== C44B7.7 – gamma-glutamylcyclotransferase, Caenorhabditis elegans ==

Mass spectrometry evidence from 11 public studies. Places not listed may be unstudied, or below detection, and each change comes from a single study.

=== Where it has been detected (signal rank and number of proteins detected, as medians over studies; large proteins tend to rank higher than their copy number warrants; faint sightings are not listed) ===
- young adult — #1700 of 5400 (1 study)
- whole animal — #2400 of 5000 (3 studies, 2300 to 2600)
- whole body — #2500 of 5100 (4 studies, 2100 to 3500)
- whole organism — #2500 of 4800 (2 studies, 2400 to 2500)

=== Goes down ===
- insoluble fraction of lysate from non-synchronized hsp-17 deletion Caenorhabditis elegans heated at 37 °C; added Sip1 vs no added chaperone: 2x (n=4)
- whole adult C. elegans worms; day 15 vs day 1 of adulthood, wild type: 2x (n=4)